Proteins in a high-molecular-weight size-exclusion fraction (fraction 6) of Saccharomyces cerevisiae native cell extract [1-290 of 581]

Native extract from exponentially growing baker's yeast was cleared by ultracentrifugation and separated by size-exclusion chromatography. Fraction 6, which contains assemblies in the megadalton range, was digested and analysed. Alongside ribosomes, the fraction carries the L-A helper virus, an endogenous double-stranded RNA virus of yeast whose capsid is built from the Gag protein.

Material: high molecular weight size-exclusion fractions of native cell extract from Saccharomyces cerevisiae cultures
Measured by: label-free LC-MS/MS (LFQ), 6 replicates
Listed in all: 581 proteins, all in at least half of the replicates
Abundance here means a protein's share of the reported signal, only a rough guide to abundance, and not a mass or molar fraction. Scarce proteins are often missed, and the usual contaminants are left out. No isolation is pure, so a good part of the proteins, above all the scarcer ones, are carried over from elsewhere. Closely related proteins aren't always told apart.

symbol,protein id,amount (%),detected in,usual location
SSB1,P11484,2.8,6/6,cytoplasm
RPL4A,P10664,2.2,6/6,cytoplasm and nucleus
RPS0B,P46654,2.1,6/6,cytoplasm
RPS19A/RPS19B,P07280,1.9,6/6,cytoplasm
ASC1,P38011,1.9,6/6,cytoplasm
RPL23B/RPL23A,P0CX42,1.8,6/6,cytoplasm
RPS18B/RPS18A,P0CX56,1.6,6/6,cytoplasm
RPP0,P05317,1.6,6/6,cytoplasm
RPS3,P05750,1.6,6/6,cytoplasm
RPL8B,P29453,1.6,6/6,cytoplasm
RPS6B/RPS6A,P0CX38,1.5,6/6,cytoplasm and nucleus
RPS5,P26783,1.4,6/6,cytoplasm
RPL20B/RPL20A,P0CX24,1.3,6/6,cytoplasm
RPL13B,P40212,1.3,6/6,cytoplasm
RPL25,P04456,1.3,6/6,cytoplasm
RPL17A,P05740,1.3,6/6,cytoplasm
RPS17B/RPS17A,P14127,1.3,6/6,cytoplasm
RPL5,P26321,1.2,6/6,cytoplasm and nucleus
TEF1,P02994,1.2,6/6,cytoplasm and cytoskeleton
RPS4B/RPS4A,P0CX36,1.2,6/6,cytoplasm
gag,P32503,1.1,6/6,virion
RPS1B,P23248,1.1,6/6,cytoplasm
RPS13,P05756,1.1,6/6,cytoplasm
RPL2B/RPL2A,P0CX46,1.1,6/6,cytoplasm
RPL14A,P36105,1,6/6,cytoplasm
RPS7A,P26786,1,6/6,cytoplasm and nucleus
RPL7A/RPL7B,P05737,1,6/6,cytoplasm
YEF3,P16521,1,6/6,cytoplasm and cytosol
RPL10,P41805,0.98,6/6,cytoplasm
RPS12,P48589,0.98,6/6,cytoplasm
RPS8B/RPS8A,P0CX40,0.96,6/6,cytoplasm
RPS20,P38701,0.95,6/6,cytoplasm
RPL18B/RPL18A,P0CX50,0.92,6/6,cytoplasm
RPL27A/RPL27B,P0C2H6,0.92,6/6,cytoplasm
IMD3,P50095,0.91,6/6,cytoplasm
RPL12B/RPL12A,P0CX54,0.89,6/6,cytoplasm
RPS16B/RPS16A,P0CX52,0.89,6/6,cytoplasm
RPS7B,P48164,0.86,6/6,cytoplasm and nucleus
RPS11B/RPS11A,P0CX48,0.85,6/6,cytoplasm
RPL11B/RPL11A,Q3E757,0.84,6/6,cytoplasm and nucleus
RPS9B/RPS9A,P05755,0.83,6/6,cytoplasm and nucleus
RPS23B/RPS23A,P0CX30,0.78,6/6,cytoplasm
RPS2,P25443,0.77,6/6,cytoplasm and nucleus
RPS15,Q01855,0.75,6/6,cytoplasm
RPL9A,P05738,0.75,6/6,cytoplasm
RPL19B/RPL19A,P0CX83,0.74,6/6,cytoplasm
RPL15A,P05748,0.74,6/6,cytoplasm
RPS21B,Q3E754,0.73,6/6,cytoplasm
RPL16B,P26785,0.72,6/6,cytoplasm
RPL35B/RPL35A,P0CX85,0.71,6/6,cytoplasm
RPS26A/RPS26B,P39938,0.71,6/6,cytoplasm
RPS27B/RPS27A,P38711,0.71,6/6,cytoplasm
RPL6B,P05739,0.69,6/6,cytoplasm
RPS14A/RPS14B,P06367,0.67,6/6,cytoplasm and nucleus
RPL28,P02406,0.67,6/6,cytoplasm
RPL3,P14126,0.67,6/6,cytoplasm
RPL36B,O14455,0.67,6/6,cytoplasm
RPL31A,P0C2H8,0.67,6/6,cytoplasm
PFK1,P16861,0.65,6/6,cytoplasm and mitochondrion
RPL26B/RPL26A,P53221,0.63,6/6,cytoplasm
RPL33A,P05744,0.62,6/6,cytoplasm
SSZ1,P38788,0.62,6/6,cytoplasm
RPL38,P49167,0.62,6/6,cytoplasm
STM1,P39015,0.6,6/6,cytoplasm and nucleus
PAB1,P04147,0.58,6/6,cytoplasm and nucleus
ADE4,P04046,0.58,6/6,
RPS22B/RPS22A,Q3E7Y3,0.57,6/6,cytoplasm
RPL16A,P26784,0.56,6/6,cytoplasm
RPP2A,P05319,0.55,6/6,cytoplasm
RPS24B/RPS24A,P0CX32,0.53,6/6,cytoplasm
CHC1,P22137,0.51,6/6,cytoplasmic vesicle membrane and membrane
RPL1B/RPL1A,P0CX44,0.51,6/6,cytoplasm
RPL30,P14120,0.47,6/6,cytoplasm
RPP1A,P05318,0.46,6/6,cytoplasm
HTB2/HTB1,P02294,0.45,6/6,nucleus and chromosome
RPL32,P38061,0.43,6/6,cytoplasm
RPS28A,Q3E7X9,0.43,6/6,cytoplasm
RPL24A,P04449,0.42,6/6,cytoplasm
FAS2,P19097,0.41,6/6,
RPL21A,Q02753,0.41,6/6,cytoplasm
SSA1,P10591,0.41,6/6,cytoplasm and secreted
PFK2,P16862,0.4,6/6,cytoplasm and mitochondrion
EGD2,P38879,0.39,6/6,cytoplasm and nucleus
GVP36,P40531,0.37,6/6,Golgi
ACC1,Q00955,0.36,6/6,cytoplasm and endoplasmic reticulum
FAS1,P07149,0.36,6/6,
ZUO1,P32527,0.35,6/6,cytoplasm
RPL34A/RPL34B,P87262,0.34,6/6,cytoplasm
RPP1B,P10622,0.33,5/6,cytoplasm
EFB1,P32471,0.33,6/6,
RPS1A,P33442,0.33,6/6,cytoplasm
EFT1,P32324,0.32,6/6,cytoplasm
ADE3,P07245,0.32,6/6,cytoplasm and nucleus
RLI1,Q03195,0.29,6/6,cytoplasm and nucleus
SHM1,P37292,0.28,6/6,mitochondrion
SCP160,P06105,0.28,6/6,endoplasmic reticulum and nucleus
NOP2,P40991,0.28,6/6,nucleus and nucleolus
RPL22A,P05749,0.26,6/6,cytoplasm
PMA1/PMA2,P05030,0.26,6/6,cell membrane
IMG2,P25642,0.26,5/6,mitochondrion
NOP56,Q12460,0.26,6/6,nucleus and nucleolus
gag-pol,P23172,0.25,6/6,
IMD4,P50094,0.25,6/6,cytoplasm
BFR1,P38934,0.24,6/6,
PRT1,P06103,0.24,6/6,cytoplasm
RPS31,P05759,0.21,6/6,cytoplasm and nucleus
SRO9,P25567,0.21,6/6,cytoplasm
RRP5,Q05022,0.2,6/6,nucleus and nucleolus
HTA2/HTA1,P04912,0.19,6/6,nucleus and chromosome
NOP1,P15646,0.19,6/6,nucleus and nucleolus
RPL43B/RPL43A,P0CX26,0.19,6/6,cytoplasm
NOP58,Q12499,0.19,6/6,nucleus and nucleolus
RPS29B,P41058,0.18,6/6,cytoplasm
URA2,P07259,0.18,6/6,cytoplasm
RPL6A,Q02326,0.18,6/6,cytoplasm
NPL3,Q01560,0.18,6/6,cytoplasm and nucleus
RPA190,P10964,0.16,6/6,nucleus and nucleolus
CLU1,Q03690,0.16,6/6,cytoplasm
SSB2,P40150,0.15,6/6,cytoplasm
NUG1,P40010,0.15,6/6,nucleus
TDH3,P00359,0.15,6/6,cytoplasm and mitochondrion
RPS10A,Q08745,0.14,6/6,cytoplasm
KGD1,P20967,0.14,6/6,mitochondrion
TIF1,P10081,0.14,6/6,cytoplasm
NOG1,Q02892,0.14,6/6,nucleus and nucleolus
RPL42B/RPL42A,P0CX28,0.14,6/6,cytoplasm
CBF5,P33322,0.13,6/6,nucleus and nucleolus
MRT4,P33201,0.13,6/6,nucleus and nucleolus
HHF1,P02309,0.13,6/6,nucleus and chromosome
MNP1,P53163,0.13,6/6,mitochondrion
KGD2,P19262,0.13,6/6,mitochondrion
HAS1,Q03532,0.12,6/6,nucleus and nucleolus
GCD11,P32481,0.12,6/6,cytoplasm and cytosol
SNU13,P39990,0.12,6/6,nucleus and nucleolus
ERB1,Q04660,0.11,6/6,nucleus and nucleolus
FUN12,P39730,0.11,6/6,cytoplasm
YGR054W,P53235,0.11,6/6,
RPS25A/RPS25B,Q3E792,0.11,6/6,cytoplasm
RPS29A,P41057,0.11,6/6,cytoplasm
MBF1,O14467,0.11,6/6,cytoplasm and nucleus
RPG1,P38249,0.1,6/6,cytoplasm
HSC82/HSP82,P15108,0.1,6/6,cytoplasm and mitochondrion
EGD1,Q02642,0.1,6/6,cytoplasm and nucleus
RPS21A,P0C0V8,0.1,6/6,cytoplasm
YRA1,Q12159,0.1,6/6,nucleus
RPL8A,P17076,0.099,6/6,cytoplasm
TIF6,Q12522,0.099,6/6,cytoplasm and nucleus
GAR1,P28007,0.097,6/6,nucleus and nucleolus
TY1B-ER1/TY1B-PR1/TY1B-PL,Q03612,0.095,6/6,cytoplasm and nucleus
RPL37A/RPL37B,P49166,0.094,6/6,cytoplasm
SUI3,P09064,0.092,6/6,cytoplasm and cytosol
DED1,P06634,0.091,6/6,cytoplasm
SGT2,Q12118,0.091,6/6,cytoplasm
MLP1,Q02455,0.09,6/6,nucleus and nuclear pore complex
TUB2,P02557,0.088,6/6,cytoplasm and cytoskeleton
ENO2,P00925,0.087,6/6,cytoplasm
RPC40,P07703,0.087,6/6,nucleus and nucleolus
CDC48,P25694,0.086,6/6,microsome and endoplasmic reticulum
ARO1,P08566,0.085,6/6,cytoplasm
CLC1,P17891,0.084,6/6,cytoplasmic vesicle membrane and membrane
CIC1,P38779,0.083,6/6,nucleus and nucleolus
CAM1,P29547,0.08,6/6,cytoplasm and nucleus
MIS1,P09440,0.078,6/6,mitochondrion
URB1,P34241,0.078,4/6,nucleus and nucleolus
RPA135,P22138,0.078,6/6,nucleus and nucleolus
PDB1,P32473,0.076,6/6,mitochondrion
THS1,P04801,0.076,6/6,cytoplasm
TIF34,P40217,0.076,6/6,cytoplasm
RLP7,P40693,0.075,6/6,nucleus and nucleolus
RRS1,Q08746,0.075,6/6,nucleus
IDP1,P21954,0.075,6/6,mitochondrion
ARB1,P40024,0.074,6/6,cytoplasm and nucleus
GCS1,P35197,0.074,6/6,cytoplasm and mitochondrion
TIF4631,P39935,0.073,6/6,cytoplasm and p-body
NOP12,Q08208,0.073,6/6,nucleus and nucleolus
NIP1,P32497,0.072,6/6,cytoplasm
TIF35,Q04067,0.07,6/6,cytoplasm
NIP7,Q08962,0.07,6/6,cytoplasm and nucleus
NOP4,P37838,0.069,6/6,nucleus and nucleolus
HHT1,P61830,0.068,6/6,nucleus and chromosome
ERG6,P25087,0.067,6/6,microsome and mitochondrion
YTM1,Q12024,0.066,6/6,nucleus and nucleolus
CCT7,P42943,0.066,6/6,cytoplasm
RVB1,Q03940,0.066,6/6,nucleus
ATP1,P07251,0.065,6/6,mitochondrion
ADE57,P07244,0.064,6/6,cytoplasm
SSE1,P32589,0.063,6/6,cytoplasm
TIF5,P38431,0.063,6/6,
PDC1,P06169,0.063,6/6,cytoplasm and nucleus
FAA4,P47912,0.062,6/6,lipid droplet
CCT8,P47079,0.061,6/6,cytoplasm
SUP45,P12385,0.06,6/6,cytoplasm
FPR4,Q06205,0.059,6/6,nucleus
HYP2,P23301,0.059,6/6,cytoplasm
SUI2,P20459,0.058,6/6,cytoplasm and cytosol
RVB2,Q12464,0.057,6/6,nucleus and nucleoplasm
PIL1,P53252,0.057,6/6,lipid droplet
MAP1,Q01662,0.057,6/6,cytoplasm
PDA1,P16387,0.057,6/6,mitochondrion
TIM44,Q01852,0.055,6/6,mitochondrion
RTN1,Q04947,0.055,6/6,endoplasmic reticulum
BRX1,Q08235,0.052,6/6,nucleus and nucleolus
SPB1,P25582,0.052,6/6,nucleus and nucleolus
NOP7,P53261,0.051,6/6,nucleus and nucleolus
CDC19,P00549,0.051,6/6,
RPP2B,P02400,0.051,6/6,cytoplasm
YDJ1,P25491,0.05,6/6,cytoplasm and perinuclear region
CCT3,P39077,0.049,6/6,cytoplasm
RPL33B,P41056,0.049,6/6,cytoplasm
MAK16,P10962,0.049,6/6,nucleus
CDC33,P07260,0.049,6/6,cytoplasm and nucleus
GCN1,P33892,0.049,6/6,cytoplasm
DRS1,P32892,0.049,6/6,nucleus and nucleolus
RNQ1,P25367,0.048,6/6,cytoplasm and nucleus
SSC1,P0CS90,0.048,6/6,mitochondrion
RPS30B/RPS30A,P0CX34,0.047,6/6,cytoplasm
XRN1,P22147,0.046,6/6,cytoplasm and perinuclear region
MSS116,P15424,0.046,6/6,mitochondrion
ACT1,P60010,0.046,6/6,cytoplasm and cytoskeleton
NEW1,Q08972,0.046,6/6,cytoplasm and nucleus
ATP2,P00830,0.045,6/6,mitochondrion
NOC3,Q07896,0.044,6/6,nucleus and nucleolus
CCT2,P39076,0.044,6/6,cytoplasm
SSA2,P10592,0.044,6/6,cytoplasm and secreted
CCT6,P39079,0.044,6/6,cytoplasm
RBG1,P39729,0.043,6/6,cytoplasm
RPL9B,P51401,0.043,5/6,cytoplasm
RPF1,P38805,0.043,6/6,nucleus and nucleolus
MAE1,P36013,0.043,6/6,mitochondrion
YPR148C,Q06523,0.041,6/6,cytoplasm
RPL29,P05747,0.041,6/6,cytoplasm
SBP1,P10080,0.04,6/6,cytoplasm and nucleus
FPR3,P38911,0.04,6/6,nucleus and nucleolus
TMA46,Q12000,0.04,6/6,cytoplasm
KRE33,P53914,0.039,6/6,nucleus and nucleolus
IMD2,P38697,0.039,6/6,cytoplasm
VMA2,P16140,0.039,6/6,vacuole
LOC1,P43586,0.038,6/6,nucleus and nucleolus
LAT1,P12695,0.038,6/6,mitochondrion
RPC19,P28000,0.038,6/6,nucleus and nucleolus
UTP13,Q05946,0.038,6/6,nucleus and nucleolus
RRB1,Q04225,0.038,6/6,nucleus
RPL36A,P05745,0.036,6/6,cytoplasm
SAS10,Q12136,0.036,6/6,nucleus and nucleolus
LYS12,P40495,0.036,6/6,mitochondrion
RPF2,P36160,0.036,6/6,nucleus and nucleolus
MDN1,Q12019,0.035,6/6,nucleus and nucleolus
PBP1,P53297,0.035,6/6,cytoplasm and nucleus
NSR1,P27476,0.035,6/6,nucleus and nucleolus
TUB1,P09733,0.034,6/6,cytoplasm and cytoskeleton
HMO1,Q03973,0.034,6/6,nucleus and nucleolus
LHP1,P33399,0.034,6/6,nucleus
NOG2,P53742,0.034,6/6,nucleus and nucleolus
ECM33,P38248,0.033,6/6,cell membrane and secreted
TOM70,P07213,0.033,6/6,mitochondrion
NHP6A,P11632,0.033,6/6,nucleus and chromosome
KAP123,P40069,0.033,6/6,cytoplasm and nucleus
ALD5,P40047,0.033,6/6,mitochondrion
UTP15,Q04305,0.032,6/6,nucleus and nucleolus
MKT1,P40850,0.032,6/6,cytoplasm and cytosol
FKS1,P38631,0.031,6/6,mitochondrion and cell membrane
CHS5,Q12114,0.031,6/6,Golgi
DBP10,Q12389,0.031,6/6,nucleus and nucleolus
RRP12,Q12754,0.031,6/6,cytoplasm and nucleus
DBP9,Q06218,0.031,6/6,nucleus and nucleolus
TCP1,P12612,0.031,6/6,cytoplasm
RLP24,Q07915,0.031,6/6,cytoplasm and nucleus
RPC10,P40422,0.03,6/6,nucleus and nucleolus
KRS1,P15180,0.03,6/6,cytoplasm
PBP4,Q07362,0.03,6/6,cytoplasm and nucleus
CYC1,P00044,0.03,6/6,mitochondrion
GBP2,P25555,0.03,6/6,cytoplasm and nucleus
MTR4,P47047,0.03,6/6,nucleus
NSA1,P53136,0.03,6/6,nucleus and nucleolus
TEF4,P36008,0.029,6/6,cytoplasm
MRPL13,Q02204,0.028,6/6,mitochondrion
ARX1,Q03862,0.028,6/6,cytoplasm and nucleus
SIS1,P25294,0.028,6/6,cytoplasm and nucleus
HSP60,P19882,0.028,6/6,mitochondrion
NOP10,Q6Q547,0.027,6/6,nucleus and nucleolus
COP1,P53622,0.026,6/6,cytoplasm and Golgi
RPL39,P04650,0.026,6/6,cytoplasm
TRM1,P15565,0.026,6/6,mitochondrion and nucleus
PUF6,Q04373,0.026,6/6,bud tip and nucleus
RPO21,P04050,0.026,6/6,nucleus
RPT6,Q01939,0.026,6/6,cytoplasm and nucleus
BCH1,Q05029,0.025,6/6,Golgi
FAA1,P30624,0.025,6/6,lipid droplet and cell membrane
CDC12,P32468,0.025,6/6,membrane and bud neck
CCT4,P39078,0.025,6/6,cytoplasm

Ribosomal proteins from both subunits fill most of the top, together with the ribosome-bound chaperone SSB1 and the elongation factors TEF1 and YEF3, as expected for a fraction holding ribosomes and polysomes. The L-A capsid protein Gag is also among the most abundant entries. The fraction is enriched for large complexes and does not reflect whole-cell abundance; the megadalton fatty acid synthase (FAS1) is one such complex that co-elutes.